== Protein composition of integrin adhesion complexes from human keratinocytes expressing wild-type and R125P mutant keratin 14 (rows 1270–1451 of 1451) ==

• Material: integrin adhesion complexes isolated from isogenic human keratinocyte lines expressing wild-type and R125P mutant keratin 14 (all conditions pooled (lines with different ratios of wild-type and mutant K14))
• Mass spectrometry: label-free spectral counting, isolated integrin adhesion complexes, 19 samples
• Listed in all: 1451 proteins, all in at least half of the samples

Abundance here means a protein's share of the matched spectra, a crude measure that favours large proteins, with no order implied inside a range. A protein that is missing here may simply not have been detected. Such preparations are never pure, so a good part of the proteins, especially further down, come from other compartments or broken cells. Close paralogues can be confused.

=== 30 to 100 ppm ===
AAAS (Aladin) [Q9NRG9]: usual location: nucleus and nuclear pore complex; AAK1 (AP2-associated protein kinase 1) [Q2M2I8]: usual location: cell membrane and membrane; AIP (AH receptor-interacting protein) [O00170]: usual location: cytoplasm; AKR7A2 (Aflatoxin B1 aldehyde reductase member 2) [O43488]: usual location: mitochondrion and Golgi; ANAPC7 (Anaphase-promoting complex subunit 7) [Q9UJX3]: usual location: cytoplasm and cytoskeleton; APRT (Adenine phosphoribosyltransferase) [P07741]: usual location: cytoplasm; ARID1A (AT-rich interactive domain-containing protein 1A) [O14497]: usual location: nucleus; ATP6V1A (V-type proton ATPase catalytic subunit A) [P38606]: usual location: cytoplasm and cytosol; BZW2 (eIF5-mimic protein 1) [Q9Y6E2]: usual location: cytoplasm; CA2 (Carbonic anhydrase 2) [P00918]: usual location: cytoplasm and cell membrane; CALM1 (Calmodulin-1) [P0DP23]: usual location: cytoplasm and cytoskeleton.
CAMK2D (Calcium/calmodulin-dependent protein kinase type II subunit delta) [Q13557]: usual location: cell membrane and sarcolemma; CAPRIN1 (Caprin-1) [Q14444]: usual location: cytoplasm and cytoplasmic ribonucleoprotein granule; CAVIN3 (Caveolae-associated protein 3) [Q969G5]: usual location: cytoplasm and membrane; CC2D1A (Coiled-coil and C2 domain-containing protein 1A) [Q6P1N0]: usual location: cytoplasm and nucleus; CHMP4B (Charged multivesicular body protein 4b) [Q9H444]: usual location: cytoplasm and cytosol; CNOT2 (CCR4-NOT transcription complex subunit 2) [Q9NZN8]: usual location: cytoplasm and nucleus; CNOT8 (CCR4-NOT transcription complex subunit 8) [Q9UFF9]: usual location: cytoplasm and nucleus; CPSF2 (Cleavage and polyadenylation specificity factor subunit 2) [Q9P2I0]: usual location: nucleus; CRABP2 (Cellular retinoic acid-binding protein 2) [P29373]: usual location: cytoplasm and endoplasmic reticulum; CUL3 (Cullin-3) [Q13618]: usual location: nucleus and Golgi; DDX42 (ATP-dependent RNA helicase DDX42) [Q86XP3]: usual location: cytoplasm and nucleus.
DNAJC13 (DnaJ homolog subfamily C member 13) [O75165]: usual location: early endosome and early endosome membrane; DOCK7 (Dedicator of cytokinesis protein 7) [Q96N67]: usual location: cell projection and axon; DPF2 (Zinc finger protein ubi-d4) [Q92785]: usual location: nucleus and cytoplasm; DYNC1LI2 (Cytoplasmic dynein 1 light intermediate chain 2) [O43237]: usual location: cytoplasm and cytoskeleton; EBNA1BP2 (Probable rRNA-processing protein EBP2) [Q99848]: usual location: nucleus and nucleolus; EHD4 (EH domain-containing protein 4) [Q9H223]: usual location: early endosome membrane and recycling endosome membrane; ELMO3 (Engulfment and cell motility protein 3) [Q96BJ8]: usual location: cytoplasm; ELP3 (Elongator complex protein 3) [Q9H9T3]: usual location: cytoplasm and nucleus; EPS15L1 (Epidermal growth factor receptor substrate 15-like 1) [Q9UBC2]: usual location: cell membrane and nucleus; EXOC6B (Exocyst complex component 6B) [Q9Y2D4]; F13A1 (Coagulation factor XIII A chain) [P00488]: usual location: cytoplasm and secreted.
FABP4 (Fatty acid-binding protein, adipocyte) [P15090]: usual location: cytoplasm and nucleus; FAF2 (FAS-associated factor 2) [Q96CS3]: usual location: cytoplasm and lipid droplet; FAM50A (Protein FAM50A) [Q14320]: usual location: nucleus; FAM83D (Protein FAM83D) [Q9H4H8]: usual location: cytoplasm and cytoskeleton; FARSB (Phenylalanine--tRNA ligase beta subunit) [Q9NSD9]: usual location: cytoplasm; FBLIM1 (Filamin-binding LIM protein 1) [Q8WUP2]: usual location: cell junction and focal adhesion; GLOD4 (Glyoxalase domain-containing protein 4) [Q9HC38]: usual location: mitochondrion; GNB2 (Guanine nucleotide-binding protein G(I)/G(S)/G(T) subunit beta-2) [P62879]: usual location: cytoplasm and perinuclear region; GSR (Glutathione reductase, mitochondrial) [P00390]: usual location: mitochondrion and cytoplasm; H1-2 (Histone H1.2) [P16403]: usual location: nucleus and chromosome; HLA-A (HLA class I histocompatibility antigen, A alpha chain) [P04439]: usual location: cell membrane and endoplasmic reticulum.
HNRNPDL (Heterogeneous nuclear ribonucleoprotein D-like) [O14979]: usual location: nucleus and cytoplasm; HPRT1 (Hypoxanthine-guanine phosphoribosyltransferase) [P00492]: usual location: cytoplasm; HSPBP1 (Hsp70-binding protein 1) [Q9NZL4]; KANK1 (KN motif and ankyrin repeat domain-containing protein 1) [Q14678]: usual location: cytoplasm and cell cortex; KIF23 (Kinesin-like protein KIF23) [Q02241]: usual location: nucleus and cytoplasm; LIPG (Endothelial lipase) [Q9Y5X9]: usual location: secreted; LOX (Protein-lysine 6-oxidase) [P28300]: usual location: secreted and extracellular space; LSM2 (U6 snRNA-associated Sm-like protein LSm2) [Q9Y333]: usual location: nucleus; LSM6 (U6 snRNA-associated Sm-like protein LSm6) [P62312]: usual location: cytoplasm and nucleus; LTN1 (E3 ubiquitin-protein ligase listerin) [O94822]: usual location: cytoplasm and cytosol; LUC7L3 (Luc7-like protein 3) [O95232]: usual location: nucleus.
MDN1 (Midasin) [Q9NU22]: usual location: nucleus and nucleolus; MEMO1 (Protein MEMO1) [Q9Y316]; MTA3 (Metastasis-associated protein MTA3) [Q9BTC8]: usual location: nucleus and cytoplasm; NAPRT (Nicotinate phosphoribosyltransferase) [Q6XQN6]: usual location: cytoplasm and cytosol; NCAPG (Condensin complex subunit 3) [Q9BPX3]: usual location: nucleus and cytoplasm; NEB (Nebulin) [P20929]: usual location: cytoplasm and myofibril; NEDD1 (Protein NEDD1) [Q8NHV4]: usual location: cytoplasm and cytoskeleton; PABPN1 (Polyadenylate-binding protein 2) [Q86U42]: usual location: nucleus and cytoplasm; PDLIM4 (PDZ and LIM domain protein 4) [P50479]: usual location: cytoplasm and cytoskeleton; PERP (p53 apoptosis effector related to PMP-22) [Q96FX8]: usual location: cell junction and desmosome; PFKM (ATP-dependent 6-phosphofructokinase, muscle type) [P08237]: usual location: cytoplasm.
PLEKHA7 (Pleckstrin homology domain-containing family A member 7) [Q6IQ23]: usual location: cell junction and adherens junction; PNO1 (RNA-binding protein PNO1) [Q9NRX1]: usual location: nucleus and nucleolus; POLD2 (DNA polymerase delta subunit 2) [P49005]: usual location: nucleus; PPIH (Peptidyl-prolyl cis-trans isomerase H) [O43447]: usual location: nucleus and cytoplasm; PPP1R9B (Neurabin-2) [Q96SB3]: usual location: cytoplasm and cytoskeleton; PPP3CA (Protein phosphatase 3 catalytic subunit alpha) [Q08209]: usual location: cytoplasm and cell membrane; PRKCI (Protein kinase C iota type) [P41743]: usual location: cytoplasm and membrane; PSMG2 (Proteasome assembly chaperone 2) [Q969U7]: usual location: nucleus; RELA (Transcription factor p65) [Q04206]: usual location: nucleus and cytoplasm; RFC3 (Replication factor C subunit 3) [P40938]: usual location: nucleus; RHOG (Rho-related GTP-binding protein RhoG) [P84095]: usual location: cell membrane.
RPA3 (Replication protein A 14 kDa subunit) [P35244]: usual location: nucleus; RPS17 (Small ribosomal subunit protein eS17) [P08708]: usual location: cytoplasm and nucleus; SERPINB13 (Serpin B13) [Q9UIV8]: usual location: cytoplasm; SHMT1 (Serine hydroxymethyltransferase, cytosolic) [P34896]: usual location: cytoplasm; SMARCC1 (SWI/SNF complex subunit SMARCC1) [Q92922]: usual location: nucleus and cytoplasm; SNX5 (Sorting nexin-5) [Q9Y5X3]: usual location: endosome and early endosome; SRSF10 (Serine/arginine-rich splicing factor 10) [O75494]: usual location: nucleus and cytoplasm; STK10 (Serine/threonine-protein kinase 10) [O94804]: usual location: cell membrane; SUPT6H (Transcription elongation factor SPT6) [Q7KZ85]: usual location: nucleus; TAF15 (TATA-binding protein-associated factor 2N) [Q92804]: usual location: nucleus and cytoplasm; TFIP11 (Tuftelin-interacting protein 11) [Q9UBB9]: usual location: cytoplasm and nucleus.
TFRC (Transferrin receptor protein 1) [P02786]: usual location: cell membrane and melanosome; TIAL1 (Nucleolysin TIAR) [Q01085]: usual location: nucleus and cytoplasm; TMA16 (Translation machinery-associated protein 16) [Q96EY4]: usual location: nucleus; TMC3 (Transmembrane channel-like protein 3) [Q7Z5M5]: usual location: membrane; TRIP13 (Pachytene checkpoint protein 2 homolog) [Q15645]; TSR1 (Pre-rRNA-processing protein TSR1 homolog) [Q2NL82]: usual location: nucleus and nucleolus; TUBA1A (Tubulin alpha-1A chain) [Q71U36]: usual location: cytoplasm and cytoskeleton; UAP1 (UDP-N-acetylhexosamine pyrophosphorylase) [Q16222]: usual location: cytoplasm and cytosol; UBE2N (Ubiquitin-conjugating enzyme E2 N) [P61088]: usual location: nucleus and cytoplasm; UBE2V1 (Ubiquitin-conjugating enzyme E2 variant 1) [Q13404]: usual location: nucleus; URB2 (Unhealthy ribosome biogenesis protein 2 homolog) [Q14146]: usual location: nucleus and nucleolus.
VPS29 (Vacuolar protein sorting-associated protein 29) [Q9UBQ0]: usual location: cytoplasm and membrane; WARS1 (Tryptophan--tRNA ligase, cytoplasmic) [P23381]: usual location: cytoplasm; WDR18 (WD repeat-containing protein 18) [Q9BV38]: usual location: nucleus and nucleolus; WNT7A (Protein Wnt-7a) [O00755]: usual location: secreted and extracellular space; ZYX (Zyxin) [Q15942]: usual location: cytoplasm and cytoskeleton.

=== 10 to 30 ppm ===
ABI1 (Abl interactor 1) [Q8IZP0]: usual location: cytoplasm and nucleus; AFAP1L2 (Actin filament-associated protein 1-like 2) [Q8N4X5]: usual location: cytoplasm; ANAPC1 (Anaphase-promoting complex subunit 1) [Q9H1A4]; ANKHD1 (Ankyrin repeat and KH domain-containing protein 1) [Q8IWZ3]: usual location: cytoplasm; AP1B1 (AP-1 complex subunit beta-1) [Q10567]: usual location: Golgi and cytoplasmic vesicle; ATP6V0A1 (V-type proton ATPase 116 kDa subunit a 1) [Q93050]: usual location: cytoplasmic vesicle and clathrin-coated vesicle membrane; BAG2 (BAG family molecular chaperone regulator 2) [O95816]; BCAR3 (Breast cancer anti-estrogen resistance protein 3) [O75815]: usual location: cytoplasm and cell junction; BRAT1 (Integrator complex assembly factor BRAT1) [Q6PJG6]: usual location: nucleus and cytoplasm; BRCC3 (Lys-63-specific deubiquitinase BRCC36) [P46736]: usual location: nucleus and cytoplasm; CDC42BPB (Serine/threonine-protein kinase MRCK beta) [Q9Y5S2]: usual location: cytoplasm and cell membrane; CDC42BPG (Serine/threonine-protein kinase MRCK gamma) [Q6DT37]: usual location: cytoplasm; COPS8 (COP9 signalosome complex subunit 8) [Q99627]: usual location: cytoplasm and nucleus.
CTSD (Cathepsin D) [P07339]: usual location: lysosome and melanosome; DAZAP1 (DAZ-associated protein 1) [Q96EP5]: usual location: cytoplasm and nucleus; DDX60L (Probable ATP-dependent RNA helicase DDX60-like) [Q5H9U9]; DIAPH2 (Protein diaphanous homolog 2) [O60879]: usual location: cytoplasm and cytosol; EDC3 (Enhancer of mRNA-decapping protein 3) [Q96F86]: usual location: cytoplasm and p-body; EIF2AK2 (Interferon-induced, double-stranded RNA-activated protein kinase) [P19525]: usual location: cytoplasm and nucleus; EIF4E2 (Eukaryotic translation initiation factor 4E type 2) [O60573]: usual location: cytoplasm and p-body; ERBIN (Erbin) [Q96RT1]: usual location: cell junction and hemidesmosome; EXOC2 (Exocyst complex component 2) [Q96KP1]: usual location: midbody and midbody ring; EXOSC5 (Exosome complex component RRP46) [Q9NQT4]: usual location: nucleus and nucleolus; FH (Fumarate hydratase, mitochondrial) [P07954]: usual location: mitochondrion and cytoplasm; FMNL3 (Formin-like protein 3) [Q8IVF7]: usual location: cytoplasm and cell membrane; GATAD2A (Transcriptional repressor p66-alpha) [Q86YP4]: usual location: nucleus and chromosome.
GNPNAT1 (Glucosamine 6-phosphate N-acetyltransferase) [Q96EK6]: usual location: Golgi and endosome membrane; GOPC (Golgi-associated PDZ and coiled-coil motif-containing protein) [Q9HD26]: usual location: cytoplasm and Golgi; HERC4 (Probable E3 ubiquitin-protein ligase HERC4) [Q5GLZ8]: usual location: cytoplasm and cytosol; HGS (Hepatocyte growth factor-regulated tyrosine kinase substrate) [O14964]: usual location: cytoplasm and early endosome membrane; KRT36 (Keratin, type I cuticular Ha6) [O76013]; KRT75 (Keratin, type II cytoskeletal 75) [O95678]; LGALS7 (Galectin-7) [P47929]: usual location: cytoplasm and nucleus; LIG3 (DNA ligase 3) [P49916]: usual location: mitochondrion and nucleus; LSM4 (U6 snRNA-associated Sm-like protein LSm4) [Q9Y4Z0]: usual location: nucleus; LTA4H (Leukotriene A-4 hydrolase) [P09960]: usual location: cytoplasm; MAT2B (Methionine adenosyltransferase 2 subunit beta) [Q9NZL9]; MAVS (Mitochondrial antiviral-signaling protein) [Q7Z434]: usual location: mitochondrion and peroxisome; MCC (Colorectal mutant cancer protein) [P23508]: usual location: cell membrane and cell projection.
MED20 (Mediator of RNA polymerase II transcription subunit 20) [Q9H944]: usual location: nucleus; NCBP2 (Nuclear cap-binding protein subunit 2) [P52298]: usual location: nucleus and cytoplasm; NKRF (NF-kappa-B-repressing factor) [O15226]: usual location: nucleus and nucleolus; NPLOC4 (Nuclear protein localization protein 4 homolog) [Q8TAT6]: usual location: cytoplasm and cytosol; NUTF2 (Nuclear transport factor 2) [P61970]: usual location: cytoplasm and cytosol; PDE4DIP (Myomegalin) [Q5VU43]: usual location: Golgi and cytoplasm; PHLDB1 (Pleckstrin homology-like domain family B member 1) [Q86UU1]; POLR1B (DNA-directed RNA polymerase I subunit RPA2) [Q9H9Y6]: usual location: nucleus and nucleolus; PPP2R1B (Serine/threonine-protein phosphatase 2A 65 kDa regulatory subunit A beta isoform) [P30154]; PPP2R5D (Serine/threonine-protein phosphatase 2A 56 kDa regulatory subunit delta isoform) [Q14738]: usual location: cytoplasm and nucleus; PRPF38A (Pre-mRNA-splicing factor 38A) [Q8NAV1]: usual location: nucleus; PTPN11 (Tyrosine-protein phosphatase non-receptor type 11) [Q06124]: usual location: cytoplasm and nucleus; PYCR3 (Pyrroline-5-carboxylate reductase 3) [Q53H96]: usual location: cytoplasm.
RBM10 (RNA-binding protein 10) [P98175]: usual location: nucleus; RBM12 (RNA-binding protein 12) [Q9NTZ6]: usual location: nucleus; RFC2 (Replication factor C subunit 2) [P35250]: usual location: nucleus; RO60 (RNA-binding protein RO60) [P10155]: usual location: cytoplasm; RPL22 (Large ribosomal subunit protein eL22) [P35268]: usual location: cytoplasm; RPL29 (Large ribosomal subunit protein eL29) [P47914]: usual location: cytoplasm; RSL24D1 (Probable ribosome biogenesis protein RLP24) [Q9UHA3]: usual location: nucleus and nucleolus; SEC31A (Protein transport protein Sec31A) [O94979]: usual location: cytoplasm and cytoplasmic vesicle; SF3A2 (Splicing factor 3A subunit 2) [Q15428]: usual location: nucleus; SPOUT1 (28S rRNA (uridine-N(3))-methyltransferase) [Q5T280]: usual location: cytoplasm and cytoskeleton; STAU1 (Double-stranded RNA-binding protein Staufen homolog 1) [O95793]: usual location: cytoplasm and rough endoplasmic reticulum; SUPT4H1 (Transcription elongation factor SPT4) [P63272]: usual location: nucleus; TAOK3 (Serine/threonine-protein kinase TAO3) [Q9H2K8]: usual location: cytoplasm and cell membrane.
TECR (Very-long-chain enoyl-CoA reductase) [Q9NZ01]: usual location: endoplasmic reticulum; TELO2 (Telomere length regulation protein TEL2 homolog) [Q9Y4R8]: usual location: cytoplasm and membrane; TPP2 (Tripeptidyl-peptidase 2) [P29144]: usual location: cytoplasm and nucleus; TRA2A (Transformer-2 protein homolog alpha) [Q13595]: usual location: nucleus; TRIM21 (E3 ubiquitin-protein ligase TRIM21) [P19474]: usual location: cytoplasm and cytoplasmic vesicle; TRNT1 (CCA tRNA nucleotidyltransferase 1, mitochondrial) [Q96Q11]: usual location: mitochondrion and cytoplasm; USP39 (Ubiquitin carboxyl-terminal hydrolase 39) [Q53GS9]: usual location: nucleus; VAC14 (Protein VAC14 homolog) [Q08AM6]: usual location: endosome membrane and microsome membrane; WRNIP1 (ATPase WRNIP1) [Q96S55]: usual location: nucleus and cytoplasm; XPO5 (Exportin-5) [Q9HAV4]: usual location: nucleus and cytoplasm; ZC3HAV1 (Zinc finger CCCH-type antiviral protein 1) [Q7Z2W4]: usual location: cytoplasm and nucleus; ZC3HC1 (Zinc finger C3HC-type protein 1) [Q86WB0]: usual location: nucleus; ZMYND8 (MYND-type zinc finger-containing chromatin reader ZMYND8) [Q9ULU4]: usual location: nucleus and chromosome.